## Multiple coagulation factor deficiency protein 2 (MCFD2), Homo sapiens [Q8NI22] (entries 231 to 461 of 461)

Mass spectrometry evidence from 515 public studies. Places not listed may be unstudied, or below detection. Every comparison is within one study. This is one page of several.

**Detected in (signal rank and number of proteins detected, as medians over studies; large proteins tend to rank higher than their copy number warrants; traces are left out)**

SW480 cells | #3100 of 8800 (2 studies, 1200 to 5100)
iPSC-derived macrophages | #2700 of 6400 (2 studies, 2400 to 2900)
monocyte-derived mature dendritic cells (Homo sapiens with Human alphaherpesvirus 1) | #2100 of 3900 (1 study)
pancreas | #2000 of 3600 (4 studies, 1700 to 3300)
IGROV1 cells | #2400 of 5200 (1 study)
AGS cells | #2400 of 5200 (2 studies, 2400 to 2500)
1321N1 cells | #3500 of 11000 (1 study)
OMM2.3 cells | #1900 of 3300 (1 study)
K562 cells | #2800 of 6900 (14 studies, middle half 1700 to 3300)
coronary artery endothelial cells | #2300 of 4700 (3 studies, 320 to 2600)
iPSC-derived retinal pigment epithelium | #3000 of 7600 (1 study)
MCF7 cells | #2300 of 4600 (8 studies, middle half 1300 to 3100)
THP-1 cells (Homo sapiens with Mycobacterium marinum) | #1900 of 3100 (1 study)
NBL-S cells | #2100 of 3900 (1 study)
U937 cells | #2400 of 4900 (5 studies, 380 to 4100)
hTERT RPE-1 cells | #3000 of 7800 (2 studies, 2900 to 3200)
BJ fibroblasts | #1700 of 2500 (1 study)
MEG-01 cells | #3000 of 7300 (2 studies, 2300 to 3600)
KG-1 cells | #2700 of 6000 (1 study)
HAP1 cells | #2800 of 6200 (4 studies, 1800 to 4800)
iPSC-derived microglia | #2300 of 4300 (2 studies, 580 to 4000)
thyroid gland | #2300 of 4100 (2 studies, 1800 to 2800)
iPSC-derived podocytes | #2000 of 3400 (1 study)
OCI-AML5 cells | #2700 of 5900 (1 study)
IMR-32 cells | #2000 of 3200 (1 study)
H1299 cells | #2800 of 5900 (2 studies, 2400 to 3100)
stem cell-derived cerebral organoids | #2700 of 5600 (1 study)
brown adipocytes | #2000 of 3100 (1 study)
myocardium | #2800 of 6000 (1 study)
urothelial tumor cells | #2200 of 3700 (1 study)
N/TERT-1 keratinocytes | #3100 of 6900 (1 study)
PL-21 cells | #2800 of 5700 (1 study)
T24 cells | #2800 of 5700 (3 studies, 1100 to 4700)
trophoblast stem cells | #2500 of 4400 (1 study)
NLF cells | #2300 of 3600 (1 study)
HFFF-TERT fibroblasts | #3100 of 6900 (2 studies, 3100 to 3200)
pancreatic tumor epithelium | #2100 of 3200 (1 study)
mitral valve | #2100 of 3000 (1 study)
RS4;11 cells | #2900 of 5800 (1 study)
HEK293T cells | #3000 of 6400 (19 studies, middle half 2000 to 4200)
A549 cells (Homo sapiens with Influenza A virus) | #3100 of 6800 (2 studies, 2500 to 3700)
iPS cells | #2400 of 3800 (4 studies, 1600 to 2600)
HT-29 cells | #3700 of 9400 (2 studies, 3200 to 4300)
lung tumor | #2300 of 3500 (3 studies, 1900 to 2300)
HFFF-TERT fibroblasts (Homo sapiens with Vaccinia virus) | #3200 of 6900 (2 studies, 3200 to 3300)
U251 cells | #3200 of 6600 (2 studies, 1400 to 4900)
NCI-H660 cells | #3800 of 9500 (1 study)
EOL-1 cells | #3000 of 5900 (1 study)
lung microvascular endothelial cells | #2700 of 4600 (1 study)
PeTa cells | #2400 of 3700 (1 study)
melanoma cells | #3400 of 7400 (1 study)
PNT1A cells | #2900 of 5300 (1 study)
A549 cells | #3200 of 6400 (11 studies, middle half 1900 to 4200)
SKOV3-IP1 cells | #3200 of 6300 (1 study)
ileum | #2400 of 3500 (1 study)
A1847 cells | #2700 of 4400 (1 study)
colorectal tumor | #3600 of 8000 (2 studies, 3300 to 4000)
Calu-3 cells (Homo sapiens with Severe acute respiratory syndrome coronavirus 2) | #3600 of 7500 (2 studies, 2100 to 5000)
HT-1080 cells | #3800 of 8500 (2 studies, 3700 to 3900)
A375R cells | #3100 of 5600 (1 study)
SKM-1 cells | #3200 of 6000 (1 study)
NIH:OVCAR-3 cells | #2900 of 4900 (1 study)
1BR3-hTERT cells | #3600 of 7400 (1 study)
HEK293 Flp-In cells | #3800 of 8400 (1 study)
HEK293T cells (Homo sapiens with Severe acute respiratory syndrome coronavirus 2) | #3000 of 5200 (1 study)
KG-1a cells | #3200 of 6000 (1 study)
ML-2 cells | #3300 of 5800 (1 study)
GSC456 glioblastoma stem cells | #3600 of 7000 (1 study)
Jurkat cells | #3800 of 7600 (4 studies, 3300 to 4500)
colon cancer cells | #3400 of 6100 (1 study)
stem cell-derived cardiomyocyte aggregates | #2700 of 4000 (1 study)
peripheral blood AML blasts | #3200 of 5500 (1 study)
MEL202 R625G-DEG cells | #3900 of 7900 (1 study)
HepAD38 cells | #2900 of 4400 (1 study)
dermal microvascular endothelial cells | #3700 of 6700 (2 studies, 3400 to 3900)
head and neck squamous cell carcinoma tumor | #4300 of 9200 (1 study)
organotypic epidermis | #3700 of 6700 (1 study)
cervical squamous cell carcinoma cells | #3600 of 6300 (1 study)
MDA-MB-468 cells | #4800 of 11000 (1 study)
kidney tubulointerstitium | #3800 of 6800 (1 study)
carotid atherosclerotic plaque | #3100 of 4400 (1 study)
MelJuSo cells | #3300 of 5000 (2 studies, 2300 to 4300)
RKO cells | #4000 of 7300 (2 studies, 3100 to 4900)
iPSC-derived neural cells | #4300 of 8300 (1 study)
Caco-2 cells | #3600 of 6000 (2 studies, 2600 to 4600)
Ewing sarcoma cells | #4100 of 7300 (1 study)
A2780 cells | #4100 of 7300 (3 studies, 2100 to 4400)
skin organoid epidermis | #4000 of 7100 (1 study)
NALM-6 cells | #4300 of 8100 (1 study)
SK-N-BE(2) cells (Homo sapiens with Human alphaherpesvirus 3) | #3600 of 5600 (1 study)
urothelial cells | #4200 of 7500 (1 study)
memory T cells | #3600 of 5500 (1 study)
urothelial cells (Homo sapiens with BK polyomavirus) | #4200 of 7500 (1 study)
placenta barrier model | #4200 of 7000 (1 study)
ovarian clear cell carcinoma cells | #3900 of 6100 (1 study)
KBM-7 cells | #4400 of 7500 (1 study)
SK-N-BE(2) cells | #3800 of 5600 (1 study)
DAOY cells | #4200 of 7000 (1 study)
peripheral blood leukemia cells | #3800 of 5600 (1 study)
OV231 cells | #4400 of 7200 (1 study)
Ewing sarcoma xenograft tumors (Homo sapiens with Mus musculus) | #3900 of 5600 (1 study)
SD-1 cells | #3900 of 5700 (1 study)
A549 cells (Homo sapiens with Simian adenovirus Y25 with Severe acute respiratory syndrome coronavirus 2) | #4200 of 6400 (1 study)
neural stem cells | #4800 of 8400 (2 studies, 3300 to 6300)
SNU-C5 cells (Homo sapiens with Escherichia coli) | #5100 of 9100 (1 study)
induced neurons | #4500 of 7000 (2 studies, 3900 to 5200)
SNU-C5 cells | #4900 of 8000 (1 study)
LS1034 cells | #4900 of 7900 (1 study)
SW1463 cells | #5200 of 8600 (1 study)
fibroblasts (Homo sapiens with Murine respirovirus) | #4800 of 7300 (1 study)
MD55A3 cells | #5000 of 7700 (1 study)
Merkel cell carcinoma xenograft tumor (Homo sapiens with Mus musculus) | #6200 of 11000 (1 study)
LS180 cells | #6300 of 11000 (1 study)
SK-MEL-28 cells | #6500 of 11000 (1 study)

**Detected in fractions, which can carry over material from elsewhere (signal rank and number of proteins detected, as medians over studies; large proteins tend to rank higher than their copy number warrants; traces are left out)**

IMR-5 cells, plasma membrane | #140 of 4500 (1 study)
NB-EBC1 cells, plasma membrane | #270 of 5000 (1 study)
SW480 cells, culture medium | #280 of 5100 (1 study)
SH-SY5Y cells, plasma membrane | #280 of 4600 (1 study)
NLF cells, plasma membrane | #290 of 4300 (1 study)
NBL-S cells, plasma membrane | #320 of 4800 (1 study)
neuroblastoma xenograft, plasma membrane | #320 of 4300 (1 study)
SK-N-BE(2)-C cells, plasma membrane | #390 of 4900 (1 study)
NGP cells, plasma membrane | #590 of 5500 (1 study)
K562 cells, mitochondria soluble fraction | #380 of 2200 (1 study)
lung, extracellular vesicles | #360 of 1800 (1 study)
HEK293 cells, nucleoplasm | #540 of 4000 (1 study)
Kelly cells, plasma membrane | #500 of 3400 (1 study)
SK-N-AS cells, plasma membrane | #650 of 4400 (1 study)
pancreatic ductal adenocarcinoma cells, secretome | #600 of 3100 (1 study)
K562 cells, mitochondria | #630 of 3100 (1 study)
retinal pigment epithelium, mitochondria-enriched fraction | #890 of 4100 (1 study)
LS1034 cells, culture medium | #1100 of 5700 (1 study)
HEK293 cells, mitochondria | #1000 of 4900 (2 studies, 760 to 1200)
K562 cells, mitochondria insoluble fraction | #770 of 2700 (1 study)
HCT116 cells, membranes | #950 of 3800 (1 study)
liver, low-speed pellet | #970 of 3600 (1 study)
liver, microsomes | #1000 of 3800 (1 study)
fibroblasts, organelles | #1800 of 6700 (1 study)
fibroblasts, organelles (Homo sapiens with Murine respirovirus) | #1800 of 6700 (1 study)

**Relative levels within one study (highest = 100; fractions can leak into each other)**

haematopoietic and lymphoid cancer cell lines 100, pleura cancer cell lines 63, autonomic ganglia cancer cell lines 59, pancreas cancer cell lines 59, down to endometrium cancer cell lines 24
hCMEC/D3 cells crude membranes 100, hCMEC/D3 cells plasma membrane 72, HBMEC/ciB cells crude membranes 59, HBMEC/ciB cells plasma membrane 38
HCC38 cells 100, SUM149PT cells 72, CAL-51 cells 71, HCC1143 cells 63, down to HCC1419 cells 44
SUM185PE cells 100, MDA-MB-231 cells 70, HCC1937 cells 62, MDA-MB-468 cells 54, down to HCC2157 cells 34
hepatocytes 100, hepatic stellate cells 19, liver sinusoidal endothelial cells 13
Mono-Mac-6 cells 100, HL-60 cells 86, ME-1 cells 63, SET-2 cells 61, down to SD-1 cells 14
G-361 cells 100, SK-MEL-3 cells 80, RPMI-7951 cells 75, SH-4 cells 57, down to SK-MEL-1 cells 47
SK-N-AS cells 100, HEK293T cells 64, CAL-33 cells 37, Jurkat cells 30
adipocytes 100, stromal vascular fraction 49, white adipose tissue 44
SW1990 cells 100, MIA PaCa-2 cells 30, Panc 10.05 cells 18, HPAC cells 14, down to AsPC-1 cells 6
OVSAHO cells 100, CaOV3 cells 83, KURAMOCHI cells 75, ES-2 cells 70, down to NIH:OVCAR-3 cells 35

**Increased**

dBET6-resistant vs parental, in human A1847 ovarian cancer cells: 2x (n=4)
thalidomide-degrader-resistant vs parental, in human A1847 ovarian cancer cells: 2x (n=4)
auranofin vs untreated control, in human A375 melanoma cells: 3x (n=3)
gemcitabine (20 nM, 24 h) vs untreated, in human A375 melanoma cells: 1.6x (n=3)
BRAF-inhibitor-resistant A375R vs parental A375, both DMSO-treated, in BRAF-inhibitor-resistant human A375R melanoma cells selected with PLX4032 vs human A375 melanoma cells: 1.8x (n=4)
PR8 wild-type influenza A virus infection vs mock, in human A549 cells: 1.5x (n=6)
NS1 G184R vs NS1 G184 virus (F103/M106 background), in human A549 cells: 1.7x (n=6)
SARS-CoV infection vs mock, both vehicle-treated, in primary normal human bronchial epithelial cells (NHBE) grown in culture: 1.5x (n=6)
SARS-CoV-2 infection vs mock, both vehicle-treated, in primary normal human bronchial epithelial cells (NHBE) grown in culture: 1.8x (n=6)
embryoid body differentiation vs undifferentiated stem cells, in embryoid bodies differentiated from human H9 embryonic stem cells vs human H9 embryonic stem cells: 1.4x (n=3)
embryoid body differentiation vs undifferentiated stem cells, in embryoid bodies differentiated from human HS980 embryonic stem cells vs human HS980 embryonic stem cells: 1.3x (n=3)
IFNγ vs untreated, in TAP2 knockout cells, in human HAP1 TAP2 knockout cells: 1.8x (n=3)
COX6B1 knockout vs wild type, in human HEK293 cells: 1.5x (n=3)
ATP5F1B knockout vs wild type, in human HEK293 cells: 1.8x (n=3)
SDHA knockout vs control, in human HEK293 cells: 1.9x (n=3)
narciclasine (24 h) vs DMSO, in human HMC3 microglial cells: 1.9x (n=3)
Torin2 (24 h) vs DMSO, in human HMC3 microglial cells: 3.2x (n=3)
day 1 vs day 0 of neuronal differentiation, in H9 human embryonic stem cells differentiating into induced neurons by NGN2 induction: 2.6x (n=2)
day 2 vs day 0 of neuronal differentiation, in H9 human embryonic stem cells differentiating into induced neurons by NGN2 induction: 2x (n=2)
day 4 vs day 0 of neuronal differentiation, in H9 human embryonic stem cells differentiating into induced neurons by NGN2 induction: 1.7x (n=2)
day 6 vs day 0 of neuronal differentiation, in H9 human embryonic stem cells differentiating into induced neurons by NGN2 induction: 2.2x (n=2); this study has 3 more such comparisons
day 7 of neuronal induction vs undifferentiated iPSCs, in human iPSC-derived cells carrying doxycycline-inducible NGN2, cultured feeder-free: 5x (n=3)
day 7 of differentiation vs day 0 iPSCs, in human Ff-I01 iPSCs differentiated into hepatocyte-like cells in 2D culture: 1.8x (n=3)
day 9 of differentiation vs day 0 iPSCs, in human Ff-I01 iPSCs differentiated into hepatocyte-like cells in 2D culture: 1.5x (n=3)
day 11 of differentiation vs day 0 iPSCs, in human Ff-I01 iPSCs differentiated into hepatocyte-like cells in 2D culture: 1.6x (n=3)
day 13 of differentiation vs day 0 iPSCs, in human Ff-I01 iPSCs differentiated into hepatocyte-like cells in 2D culture: 2.2x (n=3); this study has 2 more such comparisons
ATP6V1E1 knockdown vs non-targeting control, in lysosomes isolated by Lyso-IP from human K562 CRISPRi cells (total lysosomal extract): 1.6x (n=3)
differentiation day 4 (96 h) vs proliferating myoblasts (day -1), in immortalized human KM155C25 skeletal muscle satellite cells: 1.4x (n=3)
FGF2 (24 h) vs control, in human MCF-7 breast cancer cells: 1.7x (n=3)
palbociclib (7 days) vs DMSO, in serum-containing medium, in human MDA-MB-231 breast cancer cells: 1.4x (n=2)
palbociclib (7 days) vs DMSO, serum-free medium for the last 24 h, in human MDA-MB-231 breast cancer cells: 1.4x (n=3)
YKL-06-102 (24 h) vs DMSO, in human MM.1S multiple myeloma cells: 1.3x (n=2)
E14 (1 µM, 18 h) vs DMSO, in human MM.1S multiple myeloma cells: 2.6x (n=4)
IGF1 supplementation vs none, day 5 of differentiation, in primary human myotubes differentiated in culture from skeletal muscle myoblasts in serum-free medium: 1.9x (n=4)
IGF1 supplementation vs none, day 8 of differentiation, in primary human myotubes differentiated in culture from skeletal muscle myoblasts in serum-free medium: 2.2x (n=4)
RMC-7977 (168 h) vs DMSO, in human PANC-1 pancreatic cancer cells: 2.3x (n=3)
day 59 duct-like organoids vs day 13 pancreatic progenitors, in pancreatic cells differentiated in vitro from human embryonic stem cell line HUES8: 2x (n=3)
day 3 vs day 0 of neuronal induction, 2D culture, in human ReNcell neural stem cells differentiated into neurons: 1.7x (n=2)
day 18 vs day 0 of neuronal induction, 2D culture, in human ReNcell neural stem cells differentiated into neurons: 1.6x (n=2)
retinoic acid in 10% FBS for 6 days vs undifferentiated, in human SH-SY5Y neuroblastoma cells: 3.6x (n=3)
retinoic acid then retinoic acid plus TPA in 10% FBS for 6 days vs undifferentiated, in human SH-SY5Y neuroblastoma cells: 5.6x (n=3)
retinoic acid in 3% FBS for 6 days vs undifferentiated, in human SH-SY5Y neuroblastoma cells: 4.2x (n=3)
retinoic acid then retinoic acid plus TPA in 3% FBS for 6 days vs undifferentiated, in human SH-SY5Y neuroblastoma cells: 4.5x (n=3)
Semliki Forest virus infection vs mock, in human THP-1 cells: 1.7x (n=4)
MVA infection (12 h) vs mock-infected (12 h), in PMA-differentiated human THP-1 macrophages: 1.4x (n=2)
MVA infection with cytosine arabinoside (12 h) vs mock-infected (12 h), in PMA-differentiated human THP-1 macrophages: 1.5x (n=2)
PMA-differentiated M0 macrophages vs undifferentiated THP-1 monocytes, in PMA-differentiated human THP-1 macrophages vs human THP-1 cells: 1.6x (n=3)
temozolomide for 10 days vs untreated, in human U251 glioblastoma cells under continuous temozolomide treatment: 1.7x (n=5)
GRASP55 knockout vs wild type, in secreted proteins in culture medium of human WI-26 fibroblasts: 2.2x (n=4)

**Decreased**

BT-549 triple-negative breast cancer cells vs non-tumorigenic MCF-10A cells, in human BT-549 breast cancer cells vs human MCF-10A breast epithelial cells: 2.7x (n=9)
SARS-CoV-2 infection (24 h) vs mock, in human Calu-3 cells: 1.4x (n=3)
subarachnoid hemorrhage vs control, in cerebrospinal fluid from human patients: 1.5x (n=4)
rosiglitazone vs solvent control, in adipocytes differentiated in culture from stromal vascular fraction cells of human subcutaneous adipose tissue: 1.9x (n=7)
MG132 vs DMSO in cysteine-free medium, in human HEK293T cells: 1.8x (n=4)
PRMT6 knockout vs none, both in JMJD5 knockout cells, in human HepG2 cells: 3.7x (n=3)
serum starvation (0.01% FBS, 1 day) vs complete medium, in proliferative early-passage human IMR90 lung fibroblasts: 1.6x (n=3)
iPSC 201B7 vs parental dermal fibroblasts, in human induced pluripotent stem cells 201B7 vs human dermal fibroblasts HDF1388 in culture: 2.5x (n=3)
hepatocellular carcinoma tumor vs adjacent non-tumor tissue, in liver tissue from patients with hepatocellular carcinoma: 2.1x (n=124)
MALAT1 knockdown vs negative control, in human LM3 hepatocellular carcinoma cells: 2.4x (n=3)
compound T (48 h) vs DMSO, in human LNCaP cells: 1.9x (n=3)
long-term estrogen-deprived (LTED) vs parental, both serum-starved and unstimulated, in human MCF7 breast cancer cells: 2x (n=3)
MDA-MB-231 triple-negative breast cancer cells vs non-tumorigenic MCF-10A cells, in human MDA-MB-231 breast cancer cells vs human MCF-10A breast epithelial cells: 2.2x (n=9)
acinar cell carcinoma vs normal, in formalin-fixed paraffin-embedded pancreas tissue from people: 2.2x (n=9)
pancreatoblastoma vs normal, in formalin-fixed paraffin-embedded pancreas tissue from people: 3.3x (n=9)
500 nM brequinar (7 days) vs DMSO, in human PaTu-8902 pancreatic cancer cells: 1.4x (n=3)
5 uM brequinar (7 days) vs DMSO, in human PaTu-8902 pancreatic cancer cells: 1.5x (n=3)
compound T (48 h) vs DMSO, in human PC3 cells: 1.6x (n=3)
signet ring carcinoma cells vs non-cancerous epithelial cells, in laser-microdissected cells from formalin-fixed prostate tissue of a patient with signet ring cell carcinoma: 3.2x (n=3)
SW620 vs SW480 cells, in human SW620 colorectal adenocarcinoma cells vs human SW480 colorectal adenocarcinoma cells: 1.4x (n=3)

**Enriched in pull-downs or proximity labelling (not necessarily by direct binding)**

nanoparticle set B enrichment vs no nanoparticles, in human cerebrospinal fluid peptides in the flow-through of mixed-mode anion exchange glycopeptide enrichment: quantified only in Nanoparticle B (n=2)
GPER1-APEX2 proximity labelling vs APEX2-NES control, in streptavidin pull-downs of biotinylated proteins from human HEK293T cells transiently expressing APEX2 fusion proteins: quantified only in GPER1-APEX2 (n=3)
GPER1-APEX2 with estradiol vs APEX2-NES control, in streptavidin pull-downs of biotinylated proteins from human HEK293T cells transiently expressing APEX2 fusion proteins: quantified only in GPER1-APEX2 + E2 (n=3)

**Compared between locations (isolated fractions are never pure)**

primary adipocytes vs stromal vascular fraction, in Homo sapiens: 2x higher (n=7)
membrane/organelle fraction vs cytosol, resting cells, in Homo sapiens CD4+ T cells: 2.9x higher (n=3)
plasma membrane vs crude membrane in HBMEC/ciB cells, in Homo sapiens HBMEC/ciB cells: 1.6x lower (n=3)
HBMEC/ciB vs hCMEC/D3 plasma membrane, in Homo sapiens plasma membrane: 1.9x lower (n=3)
hepatic stellate cells vs hepatocytes, in Homo sapiens: 4.9x lower (n=3)
KURAMOCHI vs NIHOVCAR3 cells, in Homo sapiens: 2.1x higher (n=6)
liver sinusoidal endothelial cells vs hepatocytes, in Homo sapiens: 7.8x lower (n=3)
hSYN1::dTomato+ neurons vs SOX2::EGFP+ progenitors at day 60, in Homo sapiens: 1.3x higher (n=3)
islets vs exocrine tissue, non-pregnant, in Homo sapiens: 2.1x lower (n=6)